**Os06g0289900 (Glycosyltransferase) in Oryza sativa**

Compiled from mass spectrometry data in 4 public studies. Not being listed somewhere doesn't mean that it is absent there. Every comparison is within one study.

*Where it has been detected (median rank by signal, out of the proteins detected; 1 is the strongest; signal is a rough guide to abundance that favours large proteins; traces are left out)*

• seedling: rank 670 of 4200 (1 study)
• leaf: rank 2400 of 7700 (2 studies, 1700 to 3000)

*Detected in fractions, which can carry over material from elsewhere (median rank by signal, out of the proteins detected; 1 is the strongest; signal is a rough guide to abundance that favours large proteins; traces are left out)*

• leaf, plasma membrane: rank 78 of 2000 (1 study)

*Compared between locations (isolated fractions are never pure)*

• Oryza sativa | seed vs leaf | 2.7× lower (n=3)